== ARHGDIA, Rho GDP dissociation inhibitor alpha, Chlorocebus sabaeus ==

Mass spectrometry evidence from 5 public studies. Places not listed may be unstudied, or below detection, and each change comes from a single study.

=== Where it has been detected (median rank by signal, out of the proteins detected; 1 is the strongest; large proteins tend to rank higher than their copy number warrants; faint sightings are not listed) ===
Vero E6 cells: rank 340 of 5100 (2 studies, 85 to 600)
Vero E6 cells (Chlorocebus sabaeus with Severe acute respiratory syndrome coronavirus 2): rank 380 of 4300 (4 studies, 200 to 700)
COS-7 cells: rank 930 of 7900 (1 study)